**Affected versus non-affected ascending colon in pediatric Crohn's disease**

In children with Crohn's disease, biopsies were taken from the ascending colon at macroscopically inflamed sites and at sites that looked normal. Because Crohn's disease is patchy, the normal-looking mucosa provides a within-disease comparison. Quantification used a super-SILAC heavy-labelled reference, with the tissue-derived light signal reported.

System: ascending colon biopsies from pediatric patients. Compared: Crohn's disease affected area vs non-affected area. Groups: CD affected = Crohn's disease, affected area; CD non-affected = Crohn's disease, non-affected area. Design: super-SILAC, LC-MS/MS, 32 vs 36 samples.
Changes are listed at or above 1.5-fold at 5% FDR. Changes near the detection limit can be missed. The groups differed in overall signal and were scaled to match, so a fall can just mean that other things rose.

Of 2285 proteins compared, 44 were higher and 56 lower in “CD affected” than in “CD non-affected”.

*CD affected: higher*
- ELANE – Neutrophil elastase — 10×, 26/28 agree, q=0.0002
- MPO – Myeloperoxidase — 7.5×, 27/31 agree, q=0.002
- ALDOB – Fructose-bisphosphate aldolase B — 6.9×, 19/19 agree, q=0.004
- LTF – Lactotransferrin — 5.9×, 27/32 agree, q=0.02
- CRYL1 – Lambda-crystallin homolog — 4.3×, 4/4 agree, q=0.04
- MNDA – Myeloid cell nuclear differentiation antigen — 4.2×, 25/29 agree, q=0.03
- LYZ – Lysozyme C — 4×, 28/29 agree, q=6e-05
- S100A8 – Protein S100-A8 — 3.9×, 30/32 agree, q=8e-05
- ITGB2 – Integrin beta-2 — 3.9×, 25/29 agree, q=0.008
- SDF2L1 – Stromal cell-derived factor 2-like protein 1 — 3.8×, 18/21 agree, q=0.003
- STOM – Stomatin — 3.7×, 24/29 agree, q=0.001
- S100P – Protein S100-P — 3.5×, 29/32 agree, q=0.001
- DMBT1 – Scavenger receptor cysteine-rich domain-containing protein DMBT1 — 3.4×, 26/30 agree, q=0.01
- CTSG – Cathepsin G — 3.3×, 27/30 agree, q=0.003
- LYN – Tyrosine-protein kinase Lyn — 3.1×, 22/26 agree, q=0.02
- S100A9 – Protein S100-A9 — 3.1×, 29/32 agree, q=0.0009
- OLFM4 – Olfactomedin-4 — 2.9×, 27/29 agree, q=0.01
- APOL2 – Apolipoprotein L2 — 2.9×, 23/29 agree, q=0.03
- IGF2R – Cation-independent mannose-6-phosphate receptor — 2.8×, 14/15 agree, q=0.03
- DEFA3 – Neutrophil defensin 3 — 2.7×, 28/32 agree, q=0.001
- GBP1 – Guanylate-binding protein 1 — 2.7×, 28/32 agree, q=0.003
- SOD2 – Superoxide dismutase [Mn], mitochondrial — 2.7×, 28/32 agree, q=0.02
- ANXA3 – Annexin A3 — 2.5×, 25/30 agree, q=0.005
- WARS1 – Tryptophan--tRNA ligase, cytoplasmic — 2.3×, 29/32 agree, q=0.0002
- STAT1 – Signal transducer and activator of transcription 1-alpha/beta — 2.2×, 29/32 agree, q=0.003
- RRM1 – Ribonucleoside-diphosphate reductase large subunit — 2.2×, 19/23 agree, q=0.04
- NUCB2 – Nucleobindin-2 — 2.1×, 22/27 agree, q=0.01
- TYMP – Thymidine phosphorylase — 2.1×, 25/30 agree, q=0.02
- TAP2 – Antigen peptide transporter 2 — 2×, 26/29 agree, q=0.02
- ERO1A – ERO1-like protein alpha — 2×, 26/31 agree, q=0.009
- MYDGF – Myeloid-derived growth factor — 2×, 28/30 agree, q=0.003
- TGFBI – Transforming growth factor-beta-induced protein ig-h3 — 1.9×, 23/30 agree, q=0.04
- MANF – Mesencephalic astrocyte-derived neurotrophic factor — 1.9×, 30/32 agree, q=0.0003
- TAP1 – Antigen peptide transporter 1 — 1.9×, 26/30 agree, q=0.01
- HM13 – Signal peptide peptidase — 1.8×, 27/32 agree, q=0.03
- LMAN1 – Protein ERGIC-53 — 1.7×, 29/32 agree, q=0.01
- EIF3J – Eukaryotic translation initiation factor 3 subunit J — 1.6×, 22/27 agree, q=0.04
- PSME2 – Proteasome activator complex subunit 2 — 1.6×, 29/32 agree, q=0.04
- CNPY2 – Protein canopy homolog 2 — 1.6×, 28/32 agree, q=0.02
- RAC2 – Ras-related C3 botulinum toxin substrate 2 — 1.6×, 24/28 agree, q=0.04
- LAP3 – Cytosol aminopeptidase — 1.6×, 30/32 agree, q=0.0003
- PRDX4 – Peroxiredoxin-4 — 1.6×, 25/32 agree, q=0.03
- NAMPT – Nicotinamide phosphoribosyltransferase — 1.6×, 27/31 agree, q=0.01
- TXNDC5 – Thioredoxin domain-containing protein 5 — 1.5×, 28/32 agree, q=0.01

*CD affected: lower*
- ITLN1 – Intelectin-1 — 4×, 24/30 agree, q=0.0007
- HMGCS2 – Hydroxymethylglutaryl-CoA synthase, mitochondrial — 3.9×, 15/19 agree, q=0.01
- SELENBP1 – Methanethiol oxidase — 3.7×, 30/32 agree, q=6e-05
- CLCA1 – Calcium-activated chloride channel regulator 1 — 3.4×, 24/31 agree, q=0.003
- CA1 – Carbonic anhydrase 1 — 3.2×, 26/32 agree, q=0.003
- CKB – Creatine kinase B-type — 3.2×, 28/32 agree, q=6e-05
- CGN – Cingulin — 2.9×, 24/26 agree, q=0.009
- SIAE – Sialate O-acetylesterase — 2.8×, 17/23 agree, q=0.01
- CMBL – Carboxymethylenebutenolidase homolog — 2.8×, 26/30 agree, q=0.0003
- CES2 – Cocaine esterase — 2.8×, 17/22 agree, q=0.01
- MAOA – Amine oxidase [flavin-containing] A — 2.7×, 28/32 agree, q=0.0003
- MYO1D – Unconventional myosin-Id — 2.6×, 29/31 agree, q=0.0003
- NMES1 – Normal mucosa of esophagus-specific gene 1 protein — 2.6×, 18/23 agree, q=0.003
- ZG16 – Zymogen granule membrane protein 16 — 2.6×, 21/27 agree, q=0.03
- ADH1C – Alcohol dehydrogenase 1C — 2.5×, 25/31 agree, q=0.0003
- AKR1B10 – Aldo-keto reductase family 1 member B10 — 2.5×, 21/30 agree, q=0.01
- PCCA – Propionyl-CoA carboxylase alpha chain, mitochondrial — 2.4×, 16/22 agree, q=0.02
- AHCYL2 – Adenosylhomocysteinase 3 — 2.4×, 25/31 agree, q=0.003
- CPT2 – Carnitine O-palmitoyltransferase 2, mitochondrial — 2.4×, 24/27 agree, q=0.01
- TST – Thiosulfate sulfurtransferase — 2.3×, 27/32 agree, q=0.009
- POSTN – Periostin — 2.3×, 26/29 agree, q=0.01
- SUCLG2 – Succinate--CoA ligase [GDP-forming] subunit beta, mitochondrial — 2.3×, 26/32 agree, q=0.0003
- ACSL5 – Long-chain-fatty-acid--CoA ligase 5 — 2.2×, 23/29 agree, q=0.003
- MYO1C – Unconventional myosin-Ic — 2.2×, 24/32 agree, q=0.01
- MGST1 – Microsomal glutathione S-transferase 1 — 2.2×, 21/24 agree, q=0.01
- CPT1A – Carnitine O-palmitoyltransferase 1, liver isoform — 2×, 25/32 agree, q=0.02
- CA2 – Carbonic anhydrase 2 — 2×, 27/32 agree, q=0.0008
- DSP – Desmoplakin — 2×, 27/32 agree, q=0.0003
- ACOX1 – Peroxisomal acyl-coenzyme A oxidase 1 — 2×, 21/24 agree, q=0.03
- LGALS3BP – Galectin-3-binding protein — 2×, 21/30 agree, q=0.02
- PAPSS2 – Bifunctional 3'-phosphoadenosine 5'-phosphosulfate synthase 2 — 2×, 22/31 agree, q=0.02
- AFG3L2 – Mitochondrial inner membrane m-AAA protease component AFG3L2 — 2×, 22/27 agree, q=0.03
- TPM1 – Tropomyosin 1 — 1.9×, 22/29 agree, q=0.03
- GLOD4 – Glyoxalase domain-containing protein 4 — 1.9×, 25/31 agree, q=0.04
- IARS2 – Isoleucine--tRNA ligase, mitochondrial — 1.9×, 23/31 agree, q=0.009
- FCGBP – IgGFc-binding protein — 1.9×, 26/31 agree, q=0.001
- UGDH – UDP-glucose 6-dehydrogenase — 1.8×, 27/32 agree, q=0.0002
- ACO2 – Aconitate hydratase, mitochondrial — 1.8×, 27/32 agree, q=0.002
- ACADS – Short-chain specific acyl-CoA dehydrogenase, mitochondrial — 1.8×, 20/26 agree, q=0.03
- NIPSNAP2 – Protein NipSnap homolog 2 — 1.8×, 25/30 agree, q=0.02
- VIL1 – Villin-1 — 1.8×, 25/32 agree, q=0.003
- MYH11 – Myosin-11 — 1.8×, 27/32 agree, q=0.02
- SUCLG1 – Succinate--CoA ligase [ADP/GDP-forming] subunit alpha, mitochondrial — 1.8×, 25/32 agree, q=0.003
- CTNNB1 – Catenin beta-1 — 1.7×, 24/32 agree, q=0.01
- SDHA – Succinate dehydrogenase [ubiquinone] flavoprotein subunit, mitochondrial — 1.7×, 27/32 agree, q=0.02
- ESD – S-formylglutathione hydrolase — 1.7×, 30/32 agree, q=0.001
- PCK2 – Phosphoenolpyruvate carboxykinase [GTP], mitochondrial — 1.7×, 23/28 agree, q=0.04
- ATP5MK – ATP synthase F(0) complex subunit k, mitochondrial — 1.6×, 25/32 agree, q=0.02
- ETHE1 – Persulfide dioxygenase ETHE1, mitochondrial — 1.6×, 24/31 agree, q=0.03
- CTSA – Lysosomal protective protein — 1.6×, 22/29 agree, q=0.03
- GPA33 – Cell surface A33 antigen — 1.6×, 25/31 agree, q=0.004
- CDH1 – Cadherin-1 — 1.6×, 19/26 agree, q=0.04
- COX5A – Cytochrome c oxidase subunit 5A, mitochondrial — 1.6×, 27/32 agree, q=0.03
- LGALS4 – Galectin-4 — 1.5×, 23/31 agree, q=0.03
- ATP1A1 – Sodium/potassium-transporting ATPase subunit alpha-1 — 1.5×, 28/32 agree, q=0.001
- PIGR – Polymeric immunoglobulin receptor — 1.5×, 25/32 agree, q=0.04

Neutrophil proteins (ELANE, MPO, LTF, S100A8, CTSG) and interferon-response proteins (STAT1, GBP1, TAP1, TAP2) are higher at inflamed sites. Intelectin-1, HMGCS2, carbonic anhydrase 1 and creatine kinase B are lower, along with fatty acid oxidation enzymes CPT1A and CPT2. The differences largely track immune infiltration and reduced epithelial metabolic function.